Title: Proteome of primary human dermal fibroblasts given control conditioned medium (1 to 241 of 3378)

Fibroblasts grown out of healthy human skin explants, pooled from several donors, were cultured to sub-confluence. For 24 h they were then exposed to medium conditioned by HEK293 cells transfected with an empty vector, diluted one part in four in regular growth medium. This is the control condition for experiments testing recombinant thrombospondin-4 (THBS4), a secreted matrix glycoprotein linked to tissue repair. Whole-cell lysates were measured by label-free mass spectrometry.

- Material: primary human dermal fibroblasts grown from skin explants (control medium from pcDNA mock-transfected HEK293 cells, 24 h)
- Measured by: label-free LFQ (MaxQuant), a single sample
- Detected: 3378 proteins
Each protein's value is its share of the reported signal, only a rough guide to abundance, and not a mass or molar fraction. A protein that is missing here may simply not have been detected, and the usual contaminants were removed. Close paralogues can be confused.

{"Symbol": "VIM", "Description": "Vimentin", "Share (%)": 5.5}
{"Symbol": "ACTG1", "Description": "Actin, cytoplasmic 2", "Share (%)": 5.3}
{"Symbol": "ANXA2/ANXA2P2", "Description": "Annexin A2", "Share (%)": 1.8}
{"Symbol": "FLNA", "Description": "Filamin-A", "Share (%)": 1.8}
{"Symbol": "MYH9", "Description": "Myosin-9", "Share (%)": 1.7}
{"Symbol": "GAPDH", "Description": "Glyceraldehyde-3-phosphate dehydrogenase", "Share (%)": 1.6}
{"Symbol": "PKM", "Description": "Pyruvate kinase PKM", "Share (%)": 1.5}
{"Symbol": "LDHA", "Description": "L-lactate dehydrogenase A chain", "Share (%)": 1.3}
{"Symbol": "TUBB4B", "Description": "Tubulin beta-4B chain", "Share (%)": 1.2}
{"Symbol": "TUBA1B", "Description": "Tubulin alpha-1B chain", "Share (%)": 1.2}
{"Symbol": "ANXA5", "Description": "Annexin A5", "Share (%)": 1.2}
{"Symbol": "EEF1A1/EEF1A1P5", "Description": "Elongation factor 1-alpha 1", "Share (%)": 1.1}
{"Symbol": "AHNAK", "Description": "Neuroblast differentiation-associated protein AHNAK", "Share (%)": 1}
{"Symbol": "P4HB", "Description": "Protein disulfide-isomerase", "Share (%)": 0.82}
{"Symbol": "ALDOA", "Description": "Fructose-bisphosphate aldolase A", "Share (%)": 0.8}
{"Symbol": "TPM4", "Description": "Tropomyosin alpha-4 chain", "Share (%)": 0.77}
{"Symbol": "HSPA5", "Description": "Endoplasmic reticulum chaperone BiP", "Share (%)": 0.75}
{"Symbol": "TLN1", "Description": "Talin-1", "Share (%)": 0.75}
{"Symbol": "LMNA", "Description": "Prelamin-A/C", "Share (%)": 0.75}
{"Symbol": "ENO1", "Description": "Alpha-enolase", "Share (%)": 0.75}
{"Symbol": "S100A6", "Description": "Protein S100-A6", "Share (%)": 0.74}
{"Symbol": "LGALS1", "Description": "Galectin-1", "Share (%)": 0.74}
{"Symbol": "ANXA1", "Description": "Annexin A1", "Share (%)": 0.72}
{"Symbol": "EEF2", "Description": "Elongation factor 2", "Share (%)": 0.71}
{"Symbol": "PLEC", "Description": "Plectin", "Share (%)": 0.68}
{"Symbol": "SERPINH1", "Description": "Serpin H1", "Share (%)": 0.65}
{"Symbol": "HSPA8", "Description": "Heat shock cognate 71 kDa protein", "Share (%)": 0.65}
{"Symbol": "ACTN4", "Description": "Alpha-actinin-4", "Share (%)": 0.64}
{"Symbol": "HSP90AB1", "Description": "Heat shock protein HSP 90-beta", "Share (%)": 0.64}
{"Symbol": "PDIA3", "Description": "Protein disulfide-isomerase A3", "Share (%)": 0.62}
{"Symbol": "HSP90B1", "Description": "Endoplasmin", "Share (%)": 0.58}
{"Symbol": "PPIA", "Description": "Peptidyl-prolyl cis-trans isomerase A", "Share (%)": 0.57}
{"Symbol": "ANXA6", "Description": "Annexin A6", "Share (%)": 0.54}
{"Symbol": "MSN", "Description": "Moesin", "Share (%)": 0.51}
{"Symbol": "PFN1", "Description": "Profilin-1", "Share (%)": 0.49}
{"Symbol": "CFL1", "Description": "Cofilin-1", "Share (%)": 0.48}
{"Symbol": "CLTC", "Description": "Clathrin heavy chain 1", "Share (%)": 0.48}
{"Symbol": "VCL", "Description": "Vinculin", "Share (%)": 0.42}
{"Symbol": "PGK1", "Description": "Phosphoglycerate kinase 1", "Share (%)": 0.38}
{"Symbol": "TAGLN", "Description": "Transgelin", "Share (%)": 0.37}
{"Symbol": "CALR", "Description": "Calreticulin", "Share (%)": 0.37}
{"Symbol": "TPI1", "Description": "Triosephosphate isomerase", "Share (%)": 0.37}
{"Symbol": "COL1A1", "Description": "Collagen alpha-1(I) chain", "Share (%)": 0.37}
{"Symbol": "PPIB", "Description": "Peptidyl-prolyl cis-trans isomerase B", "Share (%)": 0.36}
{"Symbol": "TKT", "Description": "Transketolase", "Share (%)": 0.36}
{"Symbol": "CKAP4", "Description": "Cytoskeleton-associated protein 4", "Share (%)": 0.35}
{"Symbol": "S100A11", "Description": "Protein S100-A11", "Share (%)": 0.34}
{"Symbol": "YWHAZ", "Description": "14-3-3 protein zeta/delta", "Share (%)": 0.34}
{"Symbol": "ACTN1", "Description": "Alpha-actinin-1", "Share (%)": 0.33}
{"Symbol": "TUBB", "Description": "Tubulin beta chain", "Share (%)": 0.32}
{"Symbol": "FLNB", "Description": "Filamin-B", "Share (%)": 0.32}
{"Symbol": "PRDX1", "Description": "Peroxiredoxin-1", "Share (%)": 0.32}
{"Symbol": "NME2", "Description": "Nucleoside diphosphate kinase B", "Share (%)": 0.31}
{"Symbol": "TAGLN2", "Description": "Transgelin-2", "Share (%)": 0.31}
{"Symbol": "EIF4A1", "Description": "Eukaryotic initiation factor 4A-I", "Share (%)": 0.3}
{"Symbol": "GANAB", "Description": "Neutral alpha-glucosidase AB", "Share (%)": 0.3}
{"Symbol": "DYNC1H1", "Description": "Cytoplasmic dynein 1 heavy chain 1", "Share (%)": 0.29}
{"Symbol": "ATP5F1A", "Description": "ATP synthase F(1) complex subunit alpha, mitochondrial", "Share (%)": 0.28}
{"Symbol": "RPS27A", "Description": "Ubiquitin-ribosomal protein eS31 fusion protein", "Share (%)": 0.28}
{"Symbol": "CAP1", "Description": "Adenylyl cyclase-associated protein 1", "Share (%)": 0.27}
{"Symbol": "S100A4", "Description": "Protein S100-A4", "Share (%)": 0.27}
{"Symbol": "WDR1", "Description": "WD repeat-containing protein 1", "Share (%)": 0.26}
{"Symbol": "ATP5F1B", "Description": "ATP synthase F(1) complex subunit beta, mitochondrial", "Share (%)": 0.25}
{"Symbol": "STAT1", "Description": "Signal transducer and activator of transcription 1-alpha/beta", "Share (%)": 0.25}
{"Symbol": "AKR1C1", "Description": "Aldo-keto reductase family 1 member C1", "Share (%)": 0.24}
{"Symbol": "PGAM1", "Description": "Phosphoglycerate mutase 1", "Share (%)": 0.23}
{"Symbol": "UBA1", "Description": "Ubiquitin-like modifier-activating enzyme 1", "Share (%)": 0.23}
{"Symbol": "IQGAP1", "Description": "Ras GTPase-activating-like protein IQGAP1", "Share (%)": 0.22}
{"Symbol": "CALD1", "Description": "Caldesmon", "Share (%)": 0.22}
{"Symbol": "HSP90AA1", "Description": "Heat shock protein HSP 90-alpha", "Share (%)": 0.22}
{"Symbol": "VCP", "Description": "Transitional endoplasmic reticulum ATPase", "Share (%)": 0.21}
{"Symbol": "TXN", "Description": "Thioredoxin", "Share (%)": 0.21}
{"Symbol": "COL1A2", "Description": "Collagen alpha-2(I) chain", "Share (%)": 0.21}
{"Symbol": "HSPD1", "Description": "60 kDa heat shock protein, mitochondrial", "Share (%)": 0.21}
{"Symbol": "MYOF", "Description": "Myoferlin", "Share (%)": 0.21}
{"Symbol": "TPM2", "Description": "Tropomyosin beta chain", "Share (%)": 0.21}
{"Symbol": "NQO1", "Description": "NAD(P)H dehydrogenase [quinone] 1", "Share (%)": 0.21}
{"Symbol": "DPYSL2", "Description": "Dihydropyrimidinase-related protein 2", "Share (%)": 0.21}
{"Symbol": "CTSB", "Description": "Cathepsin B", "Share (%)": 0.2}
{"Symbol": "RPL4", "Description": "Large ribosomal subunit protein uL4", "Share (%)": 0.19}
{"Symbol": "GDI2", "Description": "Rab GDP dissociation inhibitor beta", "Share (%)": 0.19}
{"Symbol": "RPL5", "Description": "Large ribosomal subunit protein uL18", "Share (%)": 0.19}
{"Symbol": "HSPB1", "Description": "Heat shock protein beta-1", "Share (%)": 0.18}
{"Symbol": "LGALS3", "Description": "Galectin-3", "Share (%)": 0.18}
{"Symbol": "TMSB4X", "Description": "Thymosin beta-4", "Share (%)": 0.18}
{"Symbol": "LDHB", "Description": "L-lactate dehydrogenase B chain", "Share (%)": 0.18}
{"Symbol": "GPI", "Description": "Glucose-6-phosphate isomerase", "Share (%)": 0.18}
{"Symbol": "CAVIN1", "Description": "Caveolae-associated protein 1", "Share (%)": 0.17}
{"Symbol": "RPS4X", "Description": "Small ribosomal subunit protein eS4, X isoform", "Share (%)": 0.17}
{"Symbol": "RPS3A", "Description": "Small ribosomal subunit protein eS1", "Share (%)": 0.17}
{"Symbol": "VAT1", "Description": "Synaptic vesicle membrane protein VAT-1 homolog", "Share (%)": 0.17}
{"Symbol": "MYL6", "Description": "Myosin light polypeptide 6", "Share (%)": 0.17}
{"Symbol": "TMSB10", "Description": "Thymosin beta-10", "Share (%)": 0.17}
{"Symbol": "RNH1", "Description": "Ribonuclease inhibitor", "Share (%)": 0.16}
{"Symbol": "RPN1", "Description": "Dolichyl-diphosphooligosaccharide--protein glycosyltransferase subunit 1", "Share (%)": 0.16}
{"Symbol": "MVP", "Description": "Major vault protein", "Share (%)": 0.16}
{"Symbol": "FSCN1", "Description": "Fascin", "Share (%)": 0.16}
{"Symbol": "EEF1G", "Description": "Elongation factor 1-gamma", "Share (%)": 0.16}
{"Symbol": "RRBP1", "Description": "Ribosome-binding protein 1", "Share (%)": 0.16}
{"Symbol": "TXNDC5", "Description": "Thioredoxin domain-containing protein 5", "Share (%)": 0.16}
{"Symbol": "RAN", "Description": "GTP-binding nuclear protein Ran", "Share (%)": 0.15}
{"Symbol": "RPL8", "Description": "Large ribosomal subunit protein uL2", "Share (%)": 0.15}
{"Symbol": "YWHAE", "Description": "14-3-3 protein epsilon", "Share (%)": 0.15}
{"Symbol": "RPS3", "Description": "Small ribosomal subunit protein uS3", "Share (%)": 0.15}
{"Symbol": "SPTAN1", "Description": "Spectrin alpha chain, non-erythrocytic 1", "Share (%)": 0.15}
{"Symbol": "GSN", "Description": "Gelsolin", "Share (%)": 0.15}
{"Symbol": "EIF5A/EIF5AL1/EIF5A2", "Description": "Eukaryotic translation initiation factor 5A-1", "Share (%)": 0.15}
{"Symbol": "CALU", "Description": "Calumenin", "Share (%)": 0.15}
{"Symbol": "RPL3", "Description": "Large ribosomal subunit protein uL3", "Share (%)": 0.14}
{"Symbol": "COPA", "Description": "Coatomer subunit alpha", "Share (%)": 0.14}
{"Symbol": "YWHAB", "Description": "14-3-3 protein beta/alpha", "Share (%)": 0.14}
{"Symbol": "SND1", "Description": "Staphylococcal nuclease domain-containing protein 1", "Share (%)": 0.14}
{"Symbol": "GSTP1", "Description": "Glutathione S-transferase P", "Share (%)": 0.14}
{"Symbol": "CLIC1", "Description": "Chloride intracellular channel protein 1", "Share (%)": 0.14}
{"Symbol": "MAP4", "Description": "Microtubule-associated protein 4", "Share (%)": 0.14}
{"Symbol": "LRP1", "Description": "Prolow-density lipoprotein receptor-related protein 1", "Share (%)": 0.14}
{"Symbol": "TALDO1", "Description": "Transaldolase", "Share (%)": 0.14}
{"Symbol": "YWHAQ", "Description": "14-3-3 protein theta", "Share (%)": 0.14}
{"Symbol": "ANPEP", "Description": "Aminopeptidase N", "Share (%)": 0.14}
{"Symbol": "TUBB6", "Description": "Tubulin beta-6 chain", "Share (%)": 0.14}
{"Symbol": "EHD2", "Description": "EH domain-containing protein 2", "Share (%)": 0.14}
{"Symbol": "PDIA6", "Description": "Protein disulfide-isomerase A6", "Share (%)": 0.14}
{"Symbol": "FASN", "Description": "Fatty acid synthase", "Share (%)": 0.14}
{"Symbol": "RPL10", "Description": "Large ribosomal subunit protein uL16", "Share (%)": 0.13}
{"Symbol": "SPTBN1", "Description": "Spectrin beta chain, non-erythrocytic 1", "Share (%)": 0.13}
{"Symbol": "PLS3", "Description": "Plastin-3", "Share (%)": 0.13}
{"Symbol": "TPM1", "Description": "Tropomyosin alpha-1 chain", "Share (%)": 0.13}
{"Symbol": "RPL6", "Description": "Large ribosomal subunit protein eL6", "Share (%)": 0.13}
{"Symbol": "GARS1", "Description": "Glycine--tRNA ligase", "Share (%)": 0.13}
{"Symbol": "ACLY", "Description": "ATP-citrate synthase", "Share (%)": 0.13}
{"Symbol": "HMGB1/HMGB1P1", "Description": "High mobility group protein B1", "Share (%)": 0.13}
{"Symbol": "RPS7", "Description": "Small ribosomal subunit protein eS7", "Share (%)": 0.13}
{"Symbol": "SLC25A6", "Description": "ADP/ATP translocase 3", "Share (%)": 0.13}
{"Symbol": "RPSA", "Description": "Small ribosomal subunit protein uS2", "Share (%)": 0.13}
{"Symbol": "GBE1", "Description": "1,4-alpha-glucan-branching enzyme", "Share (%)": 0.13}
{"Symbol": "S100A10", "Description": "Protein S100-A10", "Share (%)": 0.13}
{"Symbol": "RPS8", "Description": "Small ribosomal subunit protein eS8", "Share (%)": 0.12}
{"Symbol": "ITGB1", "Description": "Integrin beta-1", "Share (%)": 0.12}
{"Symbol": "SOD2", "Description": "Superoxide dismutase [Mn], mitochondrial", "Share (%)": 0.12}
{"Symbol": "PLIN3", "Description": "Perilipin-3", "Share (%)": 0.12}
{"Symbol": "RPS16", "Description": "Small ribosomal subunit protein uS9", "Share (%)": 0.12}
{"Symbol": "TPT1", "Description": "Translationally-controlled tumor protein", "Share (%)": 0.12}
{"Symbol": "RPL7A", "Description": "Large ribosomal subunit protein eL8", "Share (%)": 0.12}
{"Symbol": "P4HA2", "Description": "Prolyl 4-hydroxylase subunit alpha-2", "Share (%)": 0.12}
{"Symbol": "HSPA9", "Description": "Stress-70 protein, mitochondrial", "Share (%)": 0.12}
{"Symbol": "EPRS1", "Description": "Bifunctional glutamate/proline--tRNA ligase", "Share (%)": 0.12}
{"Symbol": "SH3BGRL3", "Description": "SH3 domain-binding glutamic acid-rich-like protein 3", "Share (%)": 0.11}
{"Symbol": "NCL", "Description": "Nucleolin", "Share (%)": 0.11}
{"Symbol": "RPS11", "Description": "Small ribosomal subunit protein uS17", "Share (%)": 0.11}
{"Symbol": "CCT8", "Description": "T-complex protein 1 subunit theta", "Share (%)": 0.11}
{"Symbol": "PRPS1", "Description": "Ribose-phosphate pyrophosphokinase 1", "Share (%)": 0.11}
{"Symbol": "CANX", "Description": "Calnexin", "Share (%)": 0.11}
{"Symbol": "RPL18A", "Description": "Large ribosomal subunit protein eL20", "Share (%)": 0.11}
{"Symbol": "CCT5", "Description": "T-complex protein 1 subunit epsilon", "Share (%)": 0.11}
{"Symbol": "GSTO1", "Description": "Glutathione S-transferase omega-1", "Share (%)": 0.11}
{"Symbol": "RPL11", "Description": "Large ribosomal subunit protein uL5", "Share (%)": 0.11}
{"Symbol": "CYB5R3", "Description": "NADH-cytochrome b5 reductase 3", "Share (%)": 0.11}
{"Symbol": "CTSD", "Description": "Cathepsin D", "Share (%)": 0.11}
{"Symbol": "CLIC4", "Description": "Chloride intracellular channel protein 4", "Share (%)": 0.11}
{"Symbol": "PEBP1", "Description": "Phosphatidylethanolamine-binding protein 1", "Share (%)": 0.11}
{"Symbol": "CRYAB", "Description": "Alpha-crystallin B chain", "Share (%)": 0.11}
{"Symbol": "CCT2", "Description": "T-complex protein 1 subunit beta", "Share (%)": 0.11}
{"Symbol": "SEPTIN2", "Description": "Septin-2", "Share (%)": 0.11}
{"Symbol": "EEF1D", "Description": "Elongation factor 1-delta", "Share (%)": 0.11}
{"Symbol": "MAP1B", "Description": "Microtubule-associated protein 1B", "Share (%)": 0.1}
{"Symbol": "RPL18", "Description": "Large ribosomal subunit protein eL18", "Share (%)": 0.1}
{"Symbol": "RAB1A", "Description": "Ras-related protein Rab-1A", "Share (%)": 0.1}
{"Symbol": "PCBP1", "Description": "Poly(rC)-binding protein 1", "Share (%)": 0.1}
{"Symbol": "HSPA1B/HSPA1A", "Description": "Heat shock 70 kDa protein 1B", "Share (%)": 0.1}
{"Symbol": "PDIA4", "Description": "Protein disulfide-isomerase A4", "Share (%)": 0.1}
{"Symbol": "ACTR3", "Description": "Actin-related protein 3", "Share (%)": 0.1}
{"Symbol": "TXNRD1", "Description": "Thioredoxin reductase 1, cytoplasmic", "Share (%)": 0.1}
{"Symbol": "HDLBP", "Description": "Vigilin", "Share (%)": 0.1}
{"Symbol": "RPS6", "Description": "Small ribosomal subunit protein eS6", "Share (%)": 0.1}
{"Symbol": "TPM3", "Description": "Tropomyosin alpha-3 chain", "Share (%)": 0.1}
{"Symbol": "NPM1", "Description": "Nucleophosmin", "Share (%)": 0.099}
{"Symbol": "CCT3", "Description": "T-complex protein 1 subunit gamma", "Share (%)": 0.099}
{"Symbol": "PFKP", "Description": "ATP-dependent 6-phosphofructokinase, platelet type", "Share (%)": 0.099}
{"Symbol": "MDH2", "Description": "Malate dehydrogenase, mitochondrial", "Share (%)": 0.099}
{"Symbol": "MYO1C", "Description": "Unconventional myosin-Ic", "Share (%)": 0.098}
{"Symbol": "RPS12", "Description": "Small ribosomal subunit protein eS12", "Share (%)": 0.098}
{"Symbol": "G6PD", "Description": "Glucose-6-phosphate 1-dehydrogenase", "Share (%)": 0.096}
{"Symbol": "RPL27", "Description": "Large ribosomal subunit protein eL27", "Share (%)": 0.096}
{"Symbol": "FKBP10", "Description": "Peptidyl-prolyl cis-trans isomerase FKBP10", "Share (%)": 0.096}
{"Symbol": "PARK7", "Description": "Parkinson disease protein 7", "Share (%)": 0.096}
{"Symbol": "KPNB1", "Description": "Importin subunit beta-1", "Share (%)": 0.095}
{"Symbol": "PRKCSH", "Description": "Glucosidase 2 subunit beta", "Share (%)": 0.095}
{"Symbol": "COL6A3", "Description": "Collagen alpha-3(VI) chain", "Share (%)": 0.094}
{"Symbol": "SEC31A", "Description": "Protein transport protein Sec31A", "Share (%)": 0.094}
{"Symbol": "AKR1B1", "Description": "Aldo-keto reductase family 1 member B1", "Share (%)": 0.093}
{"Symbol": "PDCD6IP", "Description": "Programmed cell death 6-interacting protein", "Share (%)": 0.093}
{"Symbol": "RPL26", "Description": "Large ribosomal subunit protein uL24", "Share (%)": 0.093}
{"Symbol": "RACK1", "Description": "Small ribosomal subunit protein RACK1", "Share (%)": 0.093}
{"Symbol": "HADHA", "Description": "Trifunctional enzyme subunit alpha, mitochondrial", "Share (%)": 0.093}
{"Symbol": "RPLP0", "Description": "Large ribosomal subunit protein uL10", "Share (%)": 0.093}
{"Symbol": "RPL19", "Description": "Large ribosomal subunit protein eL19", "Share (%)": 0.092}
{"Symbol": "LASP1", "Description": "LIM and SH3 domain protein 1", "Share (%)": 0.092}
{"Symbol": "CSTB", "Description": "Cystatin-B", "Share (%)": 0.092}
{"Symbol": "HNRNPK", "Description": "Heterogeneous nuclear ribonucleoprotein K", "Share (%)": 0.092}
{"Symbol": "CALM3/CALM2/CALM1", "Description": "Calmodulin-3", "Share (%)": 0.092}
{"Symbol": "DSTN", "Description": "Destrin", "Share (%)": 0.092}
{"Symbol": "RPS20", "Description": "Small ribosomal subunit protein uS10", "Share (%)": 0.092}
{"Symbol": "FN1", "Description": "Fibronectin", "Share (%)": 0.091}
{"Symbol": "MYDGF", "Description": "Myeloid-derived growth factor", "Share (%)": 0.09}
{"Symbol": "ADH5", "Description": "Alcohol dehydrogenase class-3", "Share (%)": 0.09}
{"Symbol": "VDAC1", "Description": "Non-selective voltage-gated ion channel VDAC1", "Share (%)": 0.089}
{"Symbol": "RPS19", "Description": "Small ribosomal subunit protein eS19", "Share (%)": 0.089}
{"Symbol": "RPL32", "Description": "Large ribosomal subunit protein eL32", "Share (%)": 0.088}
{"Symbol": "ARHGDIA", "Description": "Rho GDP-dissociation inhibitor 1", "Share (%)": 0.088}
{"Symbol": "COPG1", "Description": "Coatomer subunit gamma-1", "Share (%)": 0.088}
{"Symbol": "UGDH", "Description": "UDP-glucose 6-dehydrogenase", "Share (%)": 0.087}
{"Symbol": "RPL14", "Description": "Large ribosomal subunit protein eL14", "Share (%)": 0.087}
{"Symbol": "RPL13", "Description": "Large ribosomal subunit protein eL13", "Share (%)": 0.087}
{"Symbol": "RHOC", "Description": "Rho-related GTP-binding protein RhoC", "Share (%)": 0.087}
{"Symbol": "RCN3", "Description": "Reticulocalbin-3", "Share (%)": 0.087}
{"Symbol": "SEPTIN9", "Description": "Septin-9", "Share (%)": 0.086}
{"Symbol": "PABPC1/PABPC3", "Description": "Polyadenylate-binding protein 1", "Share (%)": 0.086}
{"Symbol": "RPL21", "Description": "Large ribosomal subunit protein eL21", "Share (%)": 0.086}
{"Symbol": "RPL10A", "Description": "Large ribosomal subunit protein uL1", "Share (%)": 0.085}
{"Symbol": "CAPG", "Description": "Macrophage-capping protein", "Share (%)": 0.085}
{"Symbol": "CTTN", "Description": "Src substrate cortactin", "Share (%)": 0.085}
{"Symbol": "CCT4", "Description": "T-complex protein 1 subunit delta", "Share (%)": 0.084}
{"Symbol": "ACTR2", "Description": "Actin-related protein 2", "Share (%)": 0.084}
{"Symbol": "RPS2", "Description": "Small ribosomal subunit protein uS5", "Share (%)": 0.084}
{"Symbol": "RPS15A", "Description": "Small ribosomal subunit protein uS8", "Share (%)": 0.082}
{"Symbol": "UGP2", "Description": "UTP--glucose-1-phosphate uridylyltransferase", "Share (%)": 0.082}
{"Symbol": "PSAP", "Description": "Prosaposin", "Share (%)": 0.082}
{"Symbol": "TCP1", "Description": "T-complex protein 1 subunit alpha", "Share (%)": 0.082}
{"Symbol": "PHGDH", "Description": "D-3-phosphoglycerate dehydrogenase", "Share (%)": 0.082}
{"Symbol": "ARPC2", "Description": "Actin-related protein 2/3 complex subunit 2", "Share (%)": 0.081}
{"Symbol": "YWHAG", "Description": "14-3-3 protein gamma", "Share (%)": 0.081}
{"Symbol": "CCT7", "Description": "T-complex protein 1 subunit eta", "Share (%)": 0.081}
{"Symbol": "RPS18", "Description": "Small ribosomal subunit protein uS13", "Share (%)": 0.081}
{"Symbol": "RPL15", "Description": "Large ribosomal subunit protein eL15", "Share (%)": 0.081}
{"Symbol": "FKBP9", "Description": "Peptidyl-prolyl cis-trans isomerase FKBP9", "Share (%)": 0.079}
{"Symbol": "COL6A1", "Description": "Collagen alpha-1(VI) chain", "Share (%)": 0.079}
{"Symbol": "CAPN2", "Description": "Calpain-2 catalytic subunit", "Share (%)": 0.079}
{"Symbol": "RPLP2", "Description": "Large ribosomal subunit protein P2", "Share (%)": 0.079}
{"Symbol": "EEA1", "Description": "Early endosome antigen 1", "Share (%)": 0.078}
{"Symbol": "RCN1", "Description": "Reticulocalbin-1", "Share (%)": 0.078}
{"Symbol": "CAPZB", "Description": "F-actin-capping protein subunit beta", "Share (%)": 0.078}

Vimentin and cytoplasmic actin lead the list, followed by cytoskeletal and adhesion proteins such as filamin-A, non-muscle myosin-9, talin and vinculin, along with glycolytic enzymes. Collagen I, the collagen chaperone serpin H1 and transgelin fit a matrix-producing, partly myofibroblast-like state common in cultured dermal fibroblasts. Values are each protein's share of the total measured signal, not absolute amounts.